**Dgka, Diacylglycerol kinase alpha, Mus musculus [O88673]**

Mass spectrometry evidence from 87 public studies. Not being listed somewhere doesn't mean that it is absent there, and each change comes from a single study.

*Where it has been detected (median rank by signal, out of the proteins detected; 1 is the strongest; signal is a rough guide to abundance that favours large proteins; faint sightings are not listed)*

Th17 cells — rank 420 of 6000 (1 study)
blood myeloid cells — rank 470 of 6000 (1 study)
activated CD4+ T cells — rank 570 of 4600 (2 studies, 490 to 660)
intestinal epithelial cells — rank 800 of 7300 (1 study)
naive CD8+ T cells — rank 740 of 4700 (2 studies, 680 to 790)
CD4+ T cells — rank 1000 of 6100 (9 studies, middle half 760 to 1600)
naive CD4+ T cells — rank 810 of 3500 (4 studies, 440 to 980)
lymph node T cells — rank 1400 of 7000 (1 study)
colon epithelial cells — rank 1500 of 7300 (2 studies, 1200 to 1900)
spleen T cells — rank 1100 of 3300 (1 study)
T-cell blasts — rank 1300 of 4100 (1 study)
Th2 cells — rank 1800 of 7200 (2 studies, 980 to 2700)
activated splenocytes — rank 1600 of 5000 (1 study)
T cells — rank 1800 of 6100 (3 studies, 1800 to 2500)
splenic CD4+ T cells — rank 950 of 1700 (1 study)
CD8+ T cells — rank 2100 of 6700 (12 studies, middle half 1400 to 2800)
cytotoxic T cells — rank 2400 of 6600 (5 studies, 2300 to 2900)
colon epithelium (Mus musculus with Citrobacter rodentium) — rank 2400 of 6300 (1 study)
hepatoma cells — rank 2800 of 8600 (1 study)
spleen — rank 2800 of 6800 (6 studies, 2000 to 4400)
thoracic aorta — rank 3000 of 7900 (1 study)
small intestine — rank 2700 of 6000 (2 studies, 2300 to 3200)
podocytes — rank 3100 of 7400 (1 study)
gastruloids — rank 2700 of 5500 (1 study)
B cells — rank 3100 of 6800 (2 studies, 3000 to 3200)
paw skin — rank 3300 of 6900 (2 studies)
natural killer cells — rank 2700 of 4600 (1 study)
cecum — rank 2800 of 4200 (1 study)
thymus — rank 3800 of 7800 (3 studies, 2100 to 3800)
colon — rank 4400 of 8800 (3 studies, 4100 to 4900)
ileum — rank 3700 of 6100 (1 study)
γδT17 cells — rank 3700 of 6100 (1 study)
glomeruli — rank 4900 of 9700 (1 study)
C2C12 cells — rank 4300 of 7200 (1 study)
large intestine — rank 4500 of 7300 (1 study)
pancreas — rank 4900 of 7900 (1 study)
intestine — rank 5000 of 8000 (1 study)
lung — rank 5000 of 7700 (6 studies, 3100 to 6200)
stomach — rank 4800 of 7100 (1 study)
spinal cord macrophages — rank 5200 of 8400 (1 study)
bone marrow-derived macrophages — rank 5300 of 7800 (1 study)
kidney glomerulus — rank 6100 of 8800 (1 study)

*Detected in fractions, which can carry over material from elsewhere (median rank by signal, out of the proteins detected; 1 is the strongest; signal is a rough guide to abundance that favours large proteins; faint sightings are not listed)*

T-cell blasts, exosomes — rank 630 of 3100 (1 study)
T-cell blasts, T-cell immunological synaptosomes — rank 970 of 3300 (1 study)

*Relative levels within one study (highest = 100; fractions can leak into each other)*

paw skin 100, dorsal spinal cord 52, sciatic nerve 24, dorsal root ganglion 19

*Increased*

TLR9 ligand added vs none, in wild-type B cells stimulated with anti-IgM and anti-CD40 — splenic CD23+ B cells from mice, purified and stimulated in vitro — 1.6x (n=4)
TLR9 ligand added vs none, in Rock1 knockout B cells stimulated with anti-IgM and anti-CD40 — splenic CD23+ B cells from mice, purified and stimulated in vitro — 1.8x (n=4)
day 3 vs day 0 of reprogramming, CYLD-deficient — mouse embryonic fibroblasts and early iPSC colonies during reprogramming with Yamanaka factors — 1.9x (n=3)
2iL to serum/LIF for 3 days vs 2iL — mouse E14Tg2a embryonic stem cells — quantified only in SL day 3 (n=3)
2iL to serum/LIF for 7 days vs 2iL — mouse E14Tg2a embryonic stem cells — quantified only in SL day 7 (n=3)
mTOR inhibitor (48 h) vs untreated — mouse E14 embryonic stem cells — 2.5x (n=3)
4 weeks vs 1 week of age — kidney of C57BL/6J mice — 2.2x (n=10)
4 weeks vs 1 week of age — spleen of C57BL/6J mice — 3.6x (n=10)
fluvastatin pre-treatment vs none, both LPS + IL-4 in normal medium — splenic B cells from adult C57BL/6J mice — 2.7x (n=4)
fluvastatin pre-treatment vs none, both LPS + IL-4 in cholesterol-free medium — splenic B cells from adult C57BL/6J mice — 2.8x (n=4)

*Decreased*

LPS + IL-4 stimulation vs naive — primary B cells from mouse lymph nodes, activated in culture — 4.2x (n=3)
activated vs naive — primary B cells from mouse lymph nodes — 15x (n=3)
LPS and IL-4 (24 h) vs naive — CD19+ B cells sorted from lymph nodes of adult C57BL/6 mice — 2.4x (n=3)
anti-CD40 + IL-4 (40 h) vs naive — B cells purified from lymph nodes of adult C57BL/6 mice — 4.1x (n=3)
anti-IgM (40 h) vs naive — B cells purified from lymph nodes of adult C57BL/6 mice — 8x (n=3)
anti-IgM + anti-CD40 (40 h) vs naive — B cells purified from lymph nodes of adult C57BL/6 mice — 12x (n=3)
anti-IgM + anti-CD40 + IL-4 (40 h) vs naive — B cells purified from lymph nodes of adult C57BL/6 mice — 9.8x (n=3)
anti-IgM + IL-4 (40 h) vs naive — B cells purified from lymph nodes of adult C57BL/6 mice — 5.7x (n=3)
CD3/CD28 activation for 24 h vs non-stimulated, empty vector — primary CD4+ T cells from mice transduced with an empty vector — 2.5x (n=4)
CD3/CD28 activation for 48 h vs non-stimulated, empty vector — primary CD4+ T cells from mice transduced with an empty vector — 3.3x (n=4)
SGC-0946 vs DMSO — mouse CD8 T cells activated and expanded in culture for 8 days — 1.5x (n=4)
CD3/CD28 stimulation for 48 h vs not stimulated, Foxk1 knockout — CD8+ T cells from wild-type mice — 3.1x (n=4)
CYLD-deficient vs wild-type, day 4 of reprogramming — mouse embryonic fibroblasts and early iPSC colonies during reprogramming with Yamanaka factors — 1.6x (n=3)
2i + LIF medium vs serum + LIF medium — 46C mouse embryonic stem cells — 2x (n=2)
48 h vs 0 h — mouse embryonic stem cell-derived gastruloids — quantified only in 0 h (n=3)
72 h vs 0 h — mouse embryonic stem cell-derived gastruloids — quantified only in 0 h (n=3)
96 h vs 0 h — mouse embryonic stem cell-derived gastruloids — quantified only in 0 h (n=3)
120 h vs 0 h — mouse embryonic stem cell-derived gastruloids — quantified only in 0 h (n=3)
6-AN/Cys@ZIF-8 (24 h) vs untreated — mouse Hepa1-6 hepatoma cells — 2.7x (n=4)
Foxn1 overexpression vs GFP control, both in hypoxia — cultured mouse keratinocytes co-cultured with dermal fibroblasts — 2.4x
450 mOsm/l medium vs 350 mOsm/l control, both at 37 °C — quiescent primary lung fibroblasts from mice, grown to confluence in culture — 1.4x (n=2)
24 h activation with anti-CD3/CD28 vs resting, young mice — naive CD4+ T cells purified from spleens of mice — 1.8x (n=3)
activated (CD11a-positive) vs control (CD11a-negative) CD4+ T cells, in wild-type mice — flow-sorted splenic CD4+ T cells from Plasmodium chabaudi-infected mice at day 6 of infection — 1.6x (n=3)
activated (CD11a-positive) vs control (CD11a-negative) CD4+ T cells, in P2rx7 knockout mice — flow-sorted splenic CD4+ T cells from Plasmodium chabaudi-infected mice at day 6 of infection — 2.1x (n=3)

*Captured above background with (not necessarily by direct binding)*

CD5-OST pull-down vs wild-type control pull-down, not stimulated — Strep-Tactin pull-downs from short-term expanded primary CD4+ T cells of mice — 2.1x (n=3)
CD5-OST pull-down vs wild-type control pull-down, anti-CD3 and anti-CD4 stimulation for 30 s — Strep-Tactin pull-downs from short-term expanded primary CD4+ T cells of mice — 4.5x (n=3)
CD5-OST pull-down vs wild-type control pull-down, anti-CD3 and anti-CD4 stimulation for 120 s — Strep-Tactin pull-downs from short-term expanded primary CD4+ T cells of mice — 4x (n=3)
CD5-OST pull-down vs wild-type control pull-down, anti-CD3 and anti-CD4 stimulation for 300 s — Strep-Tactin pull-downs from short-term expanded primary CD4+ T cells of mice — 3.4x (n=3)

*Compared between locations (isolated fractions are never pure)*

TIS vs parental cell lysate — Mus musculus T-cell blasts — 2.1x higher (n=3)
exosomes vs parental cell lysate — Mus musculus T-cell blasts — 4.3x higher (n=3)
exosomes vs parental cell lysate — Mus musculus T-cell blasts — 1.9x lower (n=3)
CD8+ vs CD4+ T-cell blast lysate — Mus musculus T-cell blasts — 2.8x lower (n=3)